CHLRE_08g358562v5 20 kDa chaperonin, chloroplastic, Chlamydomonas reinhardtii

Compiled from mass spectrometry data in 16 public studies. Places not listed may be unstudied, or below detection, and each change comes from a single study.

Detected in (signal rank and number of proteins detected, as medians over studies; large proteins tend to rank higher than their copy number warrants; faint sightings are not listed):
- cultured cells; rank 300 of 2400 (14 studies, middle half 250 to 380)

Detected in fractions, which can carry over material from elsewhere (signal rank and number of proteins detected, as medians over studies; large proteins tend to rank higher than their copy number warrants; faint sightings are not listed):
- cultured cells, thylakoids; rank 520 of 2200 (1 study)
- cultured cells, membranes; rank 540 of 1800 (1 study)

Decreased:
- very low CO2 (24 h) vs high CO2, in wild type [Chlamydomonas reinhardtii CC-4349 cells grown photoautotrophically]: 1.5× (n=6)